## calu-1 – CALUmenin (Calcium-binding protein) homolog, Caenorhabditis elegans

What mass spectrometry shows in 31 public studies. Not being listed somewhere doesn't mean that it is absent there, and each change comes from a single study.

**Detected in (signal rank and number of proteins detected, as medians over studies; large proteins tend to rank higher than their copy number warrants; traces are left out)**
intestine  #120 of 2100 (1 study)
whole animal  #220 of 4300 (5 studies, 100 to 1100)
young adult  #290 of 4900 (3 studies, 160 to 360)
whole organism  #280 of 3800 (7 studies, 76 to 2200)
whole body  #310 of 3300 (8 studies, middle half 250 to 500)
L4 larva  #250 of 1700 (1 study)
gonad  #380 of 2500 (1 study)
whole worm  #360 of 1400 (1 study)
larva  #590 of 3300 (1 study)
dauer larva  #650 of 3100 (1 study)
embryo  #670 of 1900 (1 study)
adult worm  #740 of 2100 (1 study)

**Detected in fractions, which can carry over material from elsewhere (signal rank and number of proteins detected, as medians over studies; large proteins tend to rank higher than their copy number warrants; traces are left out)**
larva, soluble fraction  #210 of 790 (1 study)
whole animal, polysomes  #530 of 2900 (1 study)
whole-animal lysate, soluble fraction  #700 of 4000 (1 study)

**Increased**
insoluble protein aggregates from Caenorhabditis elegans | day 6 vs day 0, wild type | 1.9-fold (n=3)
whole adult C. elegans worms | day 5 vs day 1 of adulthood, wild type | 1.6-fold (n=4)
whole adult C. elegans worms | daf-2(e1370) vs wild type, both at day 15 of adulthood | 2.1-fold (n=4)

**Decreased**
whole adult Caenorhabditis elegans worms fed E. coli HT115 | adult day 12 vs adult day 2, both control RNAi | 2.6-fold (n=5)
whole 4-day-old adult Caenorhabditis elegans EG1285 unc-47p::GFP GABAergic reporter worms | 200 µg/mL silica nanoparticles vs water mock control | 2.2-fold (n=6)
whole wild-type Caenorhabditis elegans worms grown on E. coli | metformin (100 mM) vs untreated, in wild-type worms | 1.7-fold (n=3)

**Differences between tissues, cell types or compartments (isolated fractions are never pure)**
Caenorhabditis elegans | gonad vs intestine, single-worm tissue | 5.4-fold lower (n=6)
Caenorhabditis elegans | gonad vs intestine, tissue pooled from five worms | 11-fold lower (n=4)
Caenorhabditis elegans | gonad vs intestine | 9-fold lower (n=3)